== SGSM3 Small G protein signaling modulator 3, Homo sapiens ==

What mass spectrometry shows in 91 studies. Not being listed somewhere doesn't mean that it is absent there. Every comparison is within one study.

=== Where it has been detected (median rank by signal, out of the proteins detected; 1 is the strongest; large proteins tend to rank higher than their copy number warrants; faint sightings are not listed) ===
- gastric cancer cell lines | rank 1100 of 7500 (1 study)
- transplanted colon organoids | rank 1300 of 4700 (1 study)
- nasal mucosa | rank 1200 of 4000 (1 study)
- decidua | rank 1000 of 1900 (1 study)
- exocrine pancreas parenchyma | rank 1900 of 5900 (1 study)
- prostate cancer organoids | rank 2100 of 7100 (1 study)
- iPSC-derived dopaminergic neurons | rank 2700 of 8800 (1 study)
- colon goblet cells | rank 2400 of 6800 (1 study)
- pancreas | rank 2400 of 6200 (3 studies, 1700 to 3200)
- 92-1 cells | rank 1700 of 2900 (1 study)
- sperm | rank 2600 of 6800 (2 studies, 1200 to 4000)
- pancreatic islets | rank 2500 of 5800 (2 studies, 1700 to 3300)
- exocrine pancreas | rank 2500 of 5800 (2 studies, 2200 to 2800)
- pancreatic stroma | rank 2500 of 5300 (1 study)
- colon organoids | rank 3000 of 7500 (1 study)
- placenta barrier model | rank 3200 of 7200 (1 study)
- BT-474 cells | rank 2900 of 5800 (2 studies, 2200 to 3600)
- iPSC-derived astrocytes (Homo sapiens with JC polyomavirus) | rank 3500 of 7600 (1 study)
- SK-BR-3 cells | rank 3000 of 5600 (1 study)
- VCaP cells | rank 3400 of 7100 (1 study)
- intestinal epithelial cell monolayers | rank 3000 of 5500 (1 study)
- T47D cells | rank 3100 of 5900 (3 studies, 2900 to 3800)
- 22Rv1 cells | rank 3500 of 7300 (1 study)
- enteroids | rank 3400 of 6300 (1 study)
- SEM cells | rank 3900 of 8100 (1 study)
- colorectal adenoma | rank 3100 of 5200 (2 studies, 2600 to 3600)
- colon mucosa | rank 3100 of 4900 (1 study)
- breast tumor | rank 3600 of 6700 (1 study)
- MDA-MB-231 cells | rank 4000 of 8300 (2 studies, 3500 to 4600)
- BT-549 cells | rank 3800 of 7000 (1 study)
- MCF7 cells | rank 4100 of 7800 (7 studies, 2000 to 5000)
- LNCaP cells | rank 4400 of 8800 (1 study)
- bone marrow plasma cells | rank 3700 of 5900 (1 study)
- BT-20 cells | rank 4400 of 8100 (1 study)
- TT cells | rank 4400 of 8100 (1 study)
- umbilical vein endothelial cells | rank 3900 of 6300 (2 studies, 3100 to 4700)
- T-ALL cells | rank 4300 of 7500 (1 study)
- MDA-MB-468 cells | rank 4100 of 6700 (3 studies, 3500 to 6400)
- SUM159PT cells | rank 3800 of 5600 (1 study)
- MDA-MB-231-LM2 cells | rank 3900 of 5600 (1 study)
- patient-derived tumoroids | rank 4300 of 6600 (1 study)
- SH-SY5Y cells | rank 5100 of 9400 (2 studies, 4500 to 5600)
- MCF7 and T47D cells | rank 4600 of 7400 (1 study)
- dermal microvascular endothelial cells | rank 4300 of 6500 (1 study)
- intestinal organoid monolayers (Homo sapiens with microbial community) | rank 4300 of 6300 (1 study)
- Jurkat cells | rank 4900 of 7700 (1 study)
- LS180 cells | rank 5800 of 11000 (1 study)
- urothelial cells (Homo sapiens with BK polyomavirus) | rank 4900 of 7500 (1 study)
- SNU-C5 cells | rank 5100 of 8000 (1 study)
- WM239A cells | rank 4800 of 7100 (1 study)
- urothelial cells | rank 5000 of 7500 (1 study)
- lung | rank 5800 of 9800 (2 studies, 4200 to 7300)
- KBM-7 cells | rank 5100 of 7500 (1 study)
- SNU-C5 cells (Homo sapiens with Escherichia coli) | rank 5600 of 9100 (1 study)
- prefrontal cortex | rank 5500 of 8500 (1 study)
- cultured cancer cells | rank 5600 of 8300 (1 study)
- colorectal tumor | rank 6200 of 10000 (1 study)
- lung endothelial cells | rank 5800 of 8500 (1 study)
- kidney endothelial cells | rank 5800 of 8500 (1 study)
- cardiac endothelial cells | rank 5800 of 8400 (1 study)
- blood outgrowth endothelial cells | rank 5800 of 8300 (1 study)
- ARPE-19 cells | rank 5800 of 8300 (1 study)
- HCT116 cells | rank 6000 of 9000 (1 study)
- A375 cells | rank 6100 of 9000 (1 study)
- prostate cancer cells | rank 6600 of 9600 (1 study)
- HEK293 cells | rank 7300 of 11000 (1 study)

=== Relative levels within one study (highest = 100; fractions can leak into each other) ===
- biliary tract cancer cell lines 100, thyroid cancer cells 94, prostate cancer cell lines 77, breast cancer cell lines 75, down to upper aerodigestive tract cancer cell lines 41
- SK-BR-3 cells 100, LCC2 cells 62, MCF7 cells 57, HCC70 cells 51, down to HCC1569 cells 32
- HCC1419 cells 100, T47D cells 54, MCF7 cells 26, MDA-MB-157 cells 22, down to SUM149PT cells 15
- MDA-MB-453 cells 100, SUM185PE cells 60, HCC2157 cells 41, MDA-MB-468 cells 35, down to HCC1937 cells 25
- COG-LL-402h cells 100, KOPN-8 cells 95, Kasumi-2 cells 94, 697 cells 94, down to MN-60 cells 37
- TT cells 100, SU.86.86 cells 27, KYSE-270 cells 8, COR-L24 cells 6

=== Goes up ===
- primary B cells isolated from human peripheral blood and cultured; EBV infection (4 days) vs uninfected: 1.4-fold (n=3)
- embryoid bodies differentiated from human HS980 embryonic stem cells vs human HS980 embryonic stem cells; embryoid body differentiation vs undifferentiated stem cells: 1.7-fold (n=3)
- human HFFF-TERT fibroblasts; MG132 (from 2 h after infection) vs no MG132, in vaccinia virus infection at 12 h: 1.6-fold (n=3)
- H9 human embryonic stem cells differentiating into induced neurons by NGN2 induction; day 1 vs day 0 of neuronal differentiation: 1.4-fold (n=2)
- H9 human embryonic stem cells differentiating into induced neurons by NGN2 induction; day 2 vs day 0 of neuronal differentiation: 1.8-fold (n=2)
- H9 human embryonic stem cells differentiating into induced neurons by NGN2 induction; day 4 vs day 0 of neuronal differentiation: 1.5-fold (n=2)
- H9 human embryonic stem cells differentiating into induced neurons by NGN2 induction; day 6 vs day 0 of neuronal differentiation: 1.7-fold (n=2); this study has 3 more such comparisons
- human induced pluripotent stem cells differentiated into keratinocytes in culture; day 17 of differentiation vs day 0: 2-fold (n=5)
- human KOLF2.1J iPSCs differentiated into neurons in culture; day 7 of neuronal differentiation vs undifferentiated iPSCs: 3.7-fold (n=5)
- human KOLF2.1J iPSCs differentiated into neurons in culture; day 10 of neuronal differentiation vs undifferentiated iPSCs: 3.5-fold (n=5)
- human KOLF2.1J iPSCs differentiated into neurons in culture; day 14 of neuronal differentiation vs undifferentiated iPSCs: 1.8-fold (n=5)
- human KOLF2.1J iPSCs differentiated into neurons in culture; day 21 of neuronal differentiation vs undifferentiated iPSCs: 3.2-fold (n=5)
- human KOLF2.1J iPSCs differentiated into neurons in culture; day 28 of neuronal differentiation vs undifferentiated iPSCs: 2.7-fold (n=5)
- immortalized human KM155C25 skeletal muscle satellite cells; differentiation day 4 (96 h) vs proliferating myoblasts (day -1): 1.4-fold (n=3)
- human LNCaP prostate cancer cells vs human RWPE-1 benign prostate epithelial cells; LNCaP prostate cancer cells vs benign RWPE-1 cells, both in MEM: quantified only in LNCaP (n=3)
- human LNCaP cells grown in charcoal-stripped serum medium; 10 nM R1881 vs ethanol vehicle: 2.6-fold (n=3)
- human MCF10A cells; TGF-β1 (10 days) vs untreated: 1.6-fold (n=2)
- human MCF7 breast cancer cells; STARD7 shRNA knockdown vs control shRNA: 2.3-fold (n=3)
- human MCF7 breast cancer cells; long-term estrogen-deprived (LTED) cells in their own estrogen-free medium vs parental cells in normal medium: 4.2-fold (n=3)
- human MCF7 breast cancer cells; tamoxifen-resistant (TAMR) cells with 4-hydroxytamoxifen vs parental cells in normal medium: 3-fold (n=3)
- human MCF7 breast cancer cells; long-term estrogen deprivation vs parental regular medium: 3-fold (n=3)
- pancreatic cells differentiated in vitro from human embryonic stem cell line HUES8; day 59 duct-like organoids vs day 13 pancreatic progenitors: 2.1-fold (n=3)
- human PaTu-8988T pancreatic cancer cells; 500 nM brequinar (24 h) vs DMSO: 1.3-fold (n=3)
- human PaTu-8988T pancreatic cancer cells; 5 uM brequinar (24 h) vs DMSO: 1.4-fold (n=3)
- human SW1222 colorectal cancer cells; acidic pH 6.4 vs pH 7.4, both in hypoxia: 1.8-fold (n=3)

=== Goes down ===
- laser-microdissected epithelial cells from human fallopian tube lesions and high-grade serous carcinoma; invasive carcinoma vs FOXJ1-negative epithelium: 1.8-fold (n=6)
- human HCT-116 colon cancer cells; CB093 (24 h) vs DMSO: quantified only in DMSO (n=4)
- proliferative early-passage human IMR90 lung fibroblasts; DMAG-17 (3 days) vs untreated: quantified only in untreated (n=3)
- proliferative early-passage human IMR90 lung fibroblasts; hydrogen peroxide (2 h, lysed 24 h later) vs untreated: 1.6-fold (n=3)
- human induced pluripotent stem cells differentiated into keratinocytes in culture; passage 0 vs day 17 of differentiation: 1.6-fold (n=5)
- human KOLF2.1J iPSCs differentiated into neurons in culture; day 3 of neuronal differentiation vs undifferentiated iPSCs: quantified only in day 0 (n=5)
- human LNCaP cells; compound T (48 h) vs DMSO: 2-fold (n=3)
- early-stage non-small cell lung cancer tumours; squamous cell carcinoma vs adenocarcinoma: 1.6-fold (n=32)
- early-stage non-small cell lung cancer tumours; large cell carcinoma vs adenocarcinoma: 1.3-fold (n=22)
- early-stage non-small cell lung cancer tumours; large cell neuroendocrine carcinoma vs adenocarcinoma: 1.4-fold (n=10)
- human NCI-H1944 lung adenocarcinoma cells; IFN-γ (48 h) vs no IFN-γ, both with negative control siRNA: 1.4-fold (n=3)
- human NCI-H1944 lung adenocarcinoma cells; IFN-γ (48 h) vs no IFN-γ, both with PTP4A1 siRNA: 1.5-fold (n=3)
- human OMM2.5 uveal melanoma cells expressing Cas9 with a doxycycline-inducible CDS2 sgRNA; doxycycline-induced CDS2 knockout vs DMSO vehicle: 1.4-fold (n=3)
- human SKBR3 cells; 10-fold excess cysteine vs complete medium (24 h): 1.6-fold (n=3)

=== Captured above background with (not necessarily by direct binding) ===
- anti-FLAG pull-downs from human Flp-In T-REx HEK293 cells inducibly expressing V5-FLAG-tagged GCase or empty vector; wild-type GCase pull-down vs empty vector control: 6.2-fold (n=2)
- anti-FLAG pull-downs from human Flp-In T-REx HEK293 cells inducibly expressing V5-FLAG-tagged GCase or empty vector; E326K GCase pull-down vs empty vector control: 6.5-fold (n=2)
- anti-FLAG pull-downs from human Flp-In T-REx HEK293 cells inducibly expressing V5-FLAG-tagged GCase or empty vector; L444P GCase pull-down vs empty vector control: 5.1-fold (n=2)